# Mesocricetus auratus Tmed7 Transmembrane emp24 domain-containing protein 7 [A0A1U7QME7]

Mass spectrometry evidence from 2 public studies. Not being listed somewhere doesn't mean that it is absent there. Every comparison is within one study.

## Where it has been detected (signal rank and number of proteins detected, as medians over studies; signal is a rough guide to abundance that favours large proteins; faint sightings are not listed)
* BHK-21 cells; rank 2500 of 7000 (1 study)
* inferior colliculus; rank 2200 of 5000 (1 study)

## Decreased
* 4 °C cold exposure vs 37 °C [hamster BHK-21 fibroblast cells]: 1.4× (n=4)